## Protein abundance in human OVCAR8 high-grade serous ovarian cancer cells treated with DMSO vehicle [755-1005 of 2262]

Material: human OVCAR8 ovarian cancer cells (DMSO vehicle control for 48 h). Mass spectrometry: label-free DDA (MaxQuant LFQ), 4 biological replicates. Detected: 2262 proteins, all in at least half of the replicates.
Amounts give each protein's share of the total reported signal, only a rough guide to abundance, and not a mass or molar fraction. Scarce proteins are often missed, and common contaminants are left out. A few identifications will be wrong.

Symbol	Protein name	Abundance (ppm)
TFRC	Transferrin receptor protein 1	210
EFTUD2	116 kDa U5 small nuclear ribonucleoprotein component	210
YAP1	Transcriptional coactivator YAP1	210
SF3A1	Splicing factor 3A subunit 1	200
IKBIP	Inhibitor of nuclear factor kappa-B kinase-interacting protein	200
SMC1A	Structural maintenance of chromosomes protein 1A	200
COPA	Coatomer subunit alpha	200
NOSIP	Nitric oxide synthase-interacting protein	200
APMAP	Adipocyte plasma membrane-associated protein	200
LMNB2	Lamin-B2	200
USP14	Ubiquitin carboxyl-terminal hydrolase 14	200
UBQLN1	Ubiquilin-1	200
CLTA	Clathrin light chain A	200
PDCD5	Programmed cell death protein 5	200
DNAJC9	DnaJ homolog subfamily C member 9	200
MBOAT7	Membrane-bound acylglycerophosphatidylinositol O-acyltransferase MBOAT7	200
TARDBP	TAR DNA-binding protein 43	200
HADH	Hydroxyacyl-coenzyme A dehydrogenase, mitochondrial	200
EIF3K	Eukaryotic translation initiation factor 3 subunit K	200
RNPS1	RNA-binding protein with serine-rich domain 1	200
DAZAP1	DAZ-associated protein 1	200
SUCLA2	Succinate--CoA ligase [ADP-forming] subunit beta, mitochondrial	200
PHPT1	14 kDa phosphohistidine phosphatase	200
UBXN1	UBX domain-containing protein 1	200
EGFR	Epidermal growth factor receptor	200
METAP2	Methionine aminopeptidase 2	200
ENAH	Protein enabled homolog	200
RSL1D1	Ribosomal L1 domain-containing protein 1	190
NARS1	Asparagine--tRNA ligase, cytoplasmic	190
DDAH1	N(G),N(G)-dimethylarginine dimethylaminohydrolase 1	190
TRIP10	Cdc42-interacting protein 4	190
SLC25A11	Mitochondrial 2-oxoglutarate/malate carrier protein	190
OLA1	Obg-like ATPase 1	190
LUC7L2	Putative RNA-binding protein Luc7-like 2	190
SF1	Splicing factor 1	190
ANXA11	Annexin A11	190
PAK2	Serine/threonine-protein kinase PAK 2	190
RBM39	RNA-binding protein 39	190
VAPA	Vesicle-associated membrane protein-associated protein A	190
PSMC6	26S proteasome regulatory subunit 10B	190
CIAPIN1	Anamorsin	190
TXNRD1	Thioredoxin reductase 1, cytoplasmic	190
PMPCA	Mitochondrial-processing peptidase subunit alpha	190
SF3A2	Splicing factor 3A subunit 2	190
COPB2	Coatomer subunit beta'	190
LMAN1	Protein ERGIC-53	190
BCLAF1	Bcl-2-associated transcription factor 1	190
ETFA	Electron transfer flavoprotein subunit alpha, mitochondrial	190
EIF3C/EIF3CL	Eukaryotic translation initiation factor 3 subunit C	190
SRP72	Signal recognition particle subunit SRP72	190
GCN1	Stalled ribosome sensor GCN1	190
GMPS	GMP synthase [glutamine-hydrolyzing]	190
HYOU1	Hypoxia up-regulated protein 1	190
GNAI3	Guanine nucleotide-binding protein G(i) subunit alpha-3	190
IMMT	MICOS complex subunit MIC60	190
TAGLN	Transgelin	190
TOMM40	Mitochondrial import receptor subunit TOM40 homolog	190
PSMC5	26S proteasome regulatory subunit 8	190
AHSA1	Activator of 90 kDa heat shock protein ATPase homolog 1	190
EIF2S2	Eukaryotic translation initiation factor 2 subunit 2	180
DHX15	ATP-dependent RNA helicase DHX15	180
YBX3	Y-box-binding protein 3	180
ABHD14B	Putative protein-lysine deacylase ABHD14B	180
ATP6V1A	V-type proton ATPase catalytic subunit A	180
MCAM	Cell surface glycoprotein MUC18	180
DYNLT1	Dynein light chain Tctex-type 1	180
ATP5MF	ATP synthase F(0) complex subunit f, mitochondrial	180
RBX1	E3 ubiquitin-protein ligase RBX1	180
DNAJA2	DnaJ homolog subfamily A member 2	180
CDH2	Cadherin-2	180
SF3B1	Splicing factor 3B subunit 1	180
GSN	Gelsolin	180
RRBP1	Ribosome-binding protein 1	180
PGM1	Phosphoglucomutase-1	180
NIBAN1	Protein Niban 1	180
EEF1E1	Eukaryotic translation elongation factor 1 epsilon-1	180
AKAP12	A-kinase anchor protein 12	180
UBAP2L	Ubiquitin-associated protein 2-like	180
SCP2	Sterol carrier protein 2	180
DKC1	H/ACA ribonucleoprotein complex subunit DKC1	180
SEPTIN9	Septin-9	180
HSPA4L	Heat shock 70 kDa protein 4L	180
SRP68	Signal recognition particle subunit SRP68	180
MAP1B	Microtubule-associated protein 1B	180
REXO2	Oligoribonuclease, mitochondrial	180
GALK1	Galactokinase	180
H1-3	Histone H1.3	180
CBS	Cystathionine beta-synthase	180
SEC61A1	Protein transport protein Sec61 subunit alpha isoform 1	180
DYNC1LI2	Cytoplasmic dynein 1 light intermediate chain 2	170
PICALM	Phosphatidylinositol-binding clathrin assembly protein	170
PPAT	Amidophosphoribosyltransferase	170
EPRS1	Bifunctional glutamate/proline--tRNA ligase	170
RBM3	RNA-binding protein 3	170
HNRNPH2	Heterogeneous nuclear ribonucleoprotein H2	170
HMGB3	High mobility group protein B3	170
BCCIP	BRCA2 and CDKN1A-interacting protein	170
RANBP3	Ran-binding protein 3	170
PPM1G	Protein phosphatase 1G	170
TWF2	Twinfilin-2	170
EIF4B	Eukaryotic translation initiation factor 4B	170
CAPN1	Calpain-1 catalytic subunit	170
SOD2	Superoxide dismutase [Mn], mitochondrial	170
UGDH	UDP-glucose 6-dehydrogenase	170
PSMD5	26S proteasome non-ATPase regulatory subunit 5	170
TMEM263	Transmembrane protein 263	170
ATP5PD	ATP synthase peripheral stalk subunit d, mitochondrial	170
POLR2H	DNA-directed RNA polymerases I, II, and III subunit RPABC3	170
NUDCD1	NudC domain-containing protein 1	170
ACAT2	Acetyl-CoA acetyltransferase, cytosolic	170
CLNS1A	Methylosome subunit pICln	170
NUDT5	ADP-sugar pyrophosphatase	170
RECQL	ATP-dependent DNA helicase Q1	170
RBM4/RBM14/RBM4B	RNA-binding protein 4	170
TSNAX	Translin-associated protein X	170
PGRMC2	Membrane-associated progesterone receptor component 2	170
OAT	Ornithine aminotransferase, mitochondrial	170
CHCHD3	MICOS complex subunit MIC19	170
CSNK2A1/CSNK2A3	Casein kinase II subunit alpha	170
SUCLG1	Succinate--CoA ligase [ADP/GDP-forming] subunit alpha, mitochondrial	170
CELF1	CUGBP Elav-like family member 1	170
TBCB	Tubulin-folding cofactor B	170
NT5E	5'-nucleotidase	170
ERO1A	ERO1-like protein alpha	170
PPP1R14B	Protein phosphatase 1 regulatory subunit 14B	170
PDCD6	Programmed cell death protein 6	170
SCRN1	Secernin-1	170
VPS29	Vacuolar protein sorting-associated protein 29	170
USO1	General vesicular transport factor p115	170
GARS1	Glycine--tRNA ligase	160
SEC24C	Protein transport protein Sec24C	160
PAPSS1	Bifunctional 3'-phosphoadenosine 5'-phosphosulfate synthase 1	160
GSTK1	Glutathione S-transferase kappa 1	160
HK1	Hexokinase-1	160
NAP1L4	Nucleosome assembly protein 1-like 4	160
hCG_2043426	HCG2043426, isoform CRA_b	160
SDHB	Succinate dehydrogenase [ubiquinone] iron-sulfur subunit, mitochondrial	160
ADSS2	Adenylosuccinate synthetase isozyme 2	160
SLC1A5	Neutral amino acid transporter B(0)	160
GSS	Glutathione synthetase	160
DDB1	DNA damage-binding protein 1	160
EPB41L2	Band 4.1-like protein 2	160
HACD3	Very-long-chain (3R)-3-hydroxyacyl-CoA dehydratase 3	160
U2AF1/U2AF1L4	Splicing factor U2AF 35 kDa subunit	160
PSPC1	Paraspeckle component 1	160
CTBP2	C-terminal-binding protein 2	160
PSMD13	26S proteasome non-ATPase regulatory subunit 13	160
VAPB	Vesicle-associated membrane protein-associated protein B/C	160
KLC1	Kinesin light chain 1	160
TMEM43	Transmembrane protein 43	160
OTUB1	Ubiquitin thioesterase OTUB1	160
TIMM44	Mitochondrial import inner membrane translocase subunit TIM44	160
RBM25	RNA-binding protein 25	160
GSPT1	Eukaryotic peptide chain release factor GTP-binding subunit ERF3A	160
SND1	Staphylococcal nuclease domain-containing protein 1	160
TCEA1	Transcription elongation factor A protein 1	160
LSM2	U6 snRNA-associated Sm-like protein LSm2	160
SNRPA1	U2 small nuclear ribonucleoprotein A'	160
MYBBP1A	Myb-binding protein 1A	160
CHCHD2/CHCHD2P9	Coiled-coil-helix-coiled-coil-helix domain-containing protein 2	160
PRDX4	Peroxiredoxin-4	160
EIF4A2	Eukaryotic initiation factor 4A-II	160
TMOD3	Tropomodulin-3	160
NAPA	Alpha-soluble NSF attachment protein	160
MANF	Mesencephalic astrocyte-derived neurotrophic factor	150
NNMT	Nicotinamide N-methyltransferase	150
NUP93	Nuclear pore complex protein Nup93	150
CSNK2B	Casein kinase II subunit beta	150
MCTS1	Malignant T-cell-amplified sequence 1	150
WNK1	Serine/threonine-protein kinase WNK1	150
MTX2	Metaxin-2	150
PABPN1/BCL2L2	Polyadenylate-binding protein 2	150
HSD17B4	Peroxisomal multifunctional enzyme type 2	150
BCAT1	Branched-chain-amino-acid aminotransferase, cytosolic	150
LSM4	U6 snRNA-associated Sm-like protein LSm4	150
GDI1	Rab GDP dissociation inhibitor alpha	150
SNX1	Sorting nexin-1	150
CCAR2	Cell cycle and apoptosis regulator protein 2	150
HARS1	Histidine--tRNA ligase, cytoplasmic	150
ARCN1	Coatomer subunit delta	150
TAF15	TATA-binding protein-associated factor 2N	150
SRSF6	Serine/arginine-rich splicing factor 6	150
MAT2B	Methionine adenosyltransferase 2 subunit beta	150
SLC25A6	ADP/ATP translocase 3	150
GSR	Glutathione reductase, mitochondrial	150
PSMC2	26S proteasome regulatory subunit 7	150
STAU1	Double-stranded RNA-binding protein Staufen homolog 1	150
LGALS3	Galectin-3	150
DDAH2	Putative hydrolase DDAH2	150
GTPBP4	GTP-binding protein 4	150
AIFM1	Apoptosis-inducing factor 1, mitochondrial	150
CAST	Calpastatin	150
PFAS	Phosphoribosylformylglycinamidine synthase	150
GGH	Gamma-glutamyl hydrolase	150
ACO2	Aconitate hydratase, mitochondrial	150
MTREX	Exosome RNA helicase MTR4	150
DNAJC8	DnaJ homolog subfamily C member 8	150
LONP1	Lon protease homolog, mitochondrial	150
GAR1	H/ACA ribonucleoprotein complex subunit 1	150
DNM2	Dynamin-2	150
FXR1	RNA-binding protein FXR1	150
PRAF2	PRA1 family protein 2	150
ARL8B/ARL8A	ADP-ribosylation factor-like protein 8B	150
ATAD3A/ATAD3B	ATPase family AAA domain-containing protein 3A	150
LYPLA1	Acyl-protein thioesterase 1	150
NHP2	H/ACA ribonucleoprotein complex subunit 2	150
UBA2	SUMO-activating enzyme subunit 2	150
CKAP5	Cytoskeleton-associated protein 5	150
RAI14	Ankycorbin	140
RALA	Ras-related protein Ral-A	140
OXSR1	Serine/threonine-protein kinase OSR1	140
PTPN1	Tyrosine-protein phosphatase non-receptor type 1	140
CPSF1	Cleavage and polyadenylation specificity factor subunit 1	140
ACADVL	Very long-chain specific acyl-CoA dehydrogenase, mitochondrial	140
SRP54	Signal recognition particle subunit SRP54	140
FAF2	FAS-associated factor 2	140
TOP2A	DNA topoisomerase 2-alpha	140
TRIM25	E3 ubiquitin/ISG15 ligase TRIM25	140
H1-10	Histone H1.10	140
HMOX2	Heme oxygenase 2	140
DSP	Desmoplakin	140
PXN	Paxillin	140
NDRG1	Protein NDRG1	140
PLOD3	Multifunctional procollagen lysine hydroxylase and glycosyltransferase LH3	140
GPRC5A	Retinoic acid-induced protein 3	140
HDAC1	Histone deacetylase 1	140
AP2M1	AP-2 complex subunit mu	140
BZW2	eIF5-mimic protein 1	140
AIP	AH receptor-interacting protein	140
ICAM1	Intercellular adhesion molecule 1	140
MAP2K2	Dual specificity mitogen-activated protein kinase kinase 2	140
MARCKS	Myristoylated alanine-rich C-kinase substrate	140
LAP3	Cytosol aminopeptidase	140
DR1	Protein Dr1	140
UGP2	UTP--glucose-1-phosphate uridylyltransferase	140
SLC25A24	Mitochondrial adenyl nucleotide antiporter SLC25A24	140
ABHD10	Palmitoyl-protein thioesterase ABHD10, mitochondrial	140
G6PD	Glucose-6-phosphate 1-dehydrogenase	140
STAT3	Signal transducer and activator of transcription 3	140
SYNGR2	Synaptogyrin-2	140
NUMA1	Nuclear mitotic apparatus protein 1	140
PSMC1	26S proteasome regulatory subunit 4	140
IDH2	Isocitrate dehydrogenase [NADP], mitochondrial	140
DDX1	ATP-dependent RNA helicase DDX1	140
ETHE1	Persulfide dioxygenase ETHE1, mitochondrial	140
NCAPD2	Condensin complex subunit 1	140
MLEC	Malectin	140
C11orf98	Uncharacterized protein C11orf98	140
CDC42	Cell division control protein 42 homolog	140
LBR	Delta(14)-sterol reductase LBR	140
AIMP1	Aminoacyl tRNA synthase complex-interacting multifunctional protein 1	140